**Receptor-type tyrosine-protein phosphatase kappa (PTPRK), Bos taurus [F1MME1]**

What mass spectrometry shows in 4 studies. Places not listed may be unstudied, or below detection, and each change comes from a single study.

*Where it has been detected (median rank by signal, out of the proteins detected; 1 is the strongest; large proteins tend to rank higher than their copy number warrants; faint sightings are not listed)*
• myoblasts	#1800 of 4800 (1 study)
• kidney	#3600 of 5200 (1 study)

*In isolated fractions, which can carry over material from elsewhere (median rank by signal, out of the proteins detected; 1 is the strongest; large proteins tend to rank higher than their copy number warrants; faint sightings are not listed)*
• uterine fluid, extracellular vesicles	#8 of 2100 (1 study)
• milk, extracellular vesicles	#33 of 490 (1 study)